**Glutathione S-transferase 3, mitochondrial (At1g65820) in Arabidopsis thaliana**

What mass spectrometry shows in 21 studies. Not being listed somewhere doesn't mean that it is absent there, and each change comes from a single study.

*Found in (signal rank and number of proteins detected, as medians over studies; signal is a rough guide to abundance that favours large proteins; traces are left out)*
- root [rank 320 of 6600 (3 studies, 260 to 740)]
- seed [rank 620 of 7800 (1 study)]
- leaf trichomes [rank 410 of 940 (1 study)]
- whole plant [rank 2000 of 4600 (5 studies, 1100 to 4900)]
- seedling [rank 2100 of 4700 (5 studies, 1200 to 3000)]
- leaf [rank 1800 of 2600 (3 studies, 900 to 2200)]
- dry seed [rank 2000 of 2800 (1 study)]
- leaf epidermis [rank 2600 of 3700 (1 study)]

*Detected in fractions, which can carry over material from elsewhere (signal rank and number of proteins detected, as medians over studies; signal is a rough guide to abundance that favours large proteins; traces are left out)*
- seed, polysomes [rank 640 of 5300 (1 study)]
- seed, monosomes [rank 1000 of 6300 (1 study)]
- inflorescence, nuclei-enriched extract [rank 810 of 3200 (1 study)]

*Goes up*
- Cvi-0 vs Col-0, imbibed seeds, monosomal fraction, in seeds of Arabidopsis thaliana accession Cvi-0 vs seeds of Arabidopsis thaliana accession Col-0: 2.5× (n=3)
- 150 mM NaCl for 2 days vs untreated, in Col-0, in seedlings of Arabidopsis thaliana Col-0: 2× (n=3)
- var1-1 mutant vs wild type, under cold stress at 12 °C, in whole Arabidopsis thaliana plants: 2.7× (n=3)
- proUBQ10::sfGFP-MfnG (OMY-producing) vs wild type, in shoots of 14-day-old Arabidopsis thaliana seedlings grown on MS Gelzan plates: 2.4× (n=3)

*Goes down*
- carbon starvation vs control with carbon, in Arabidopsis thaliana Col-0 plants: 2.7× (n=4)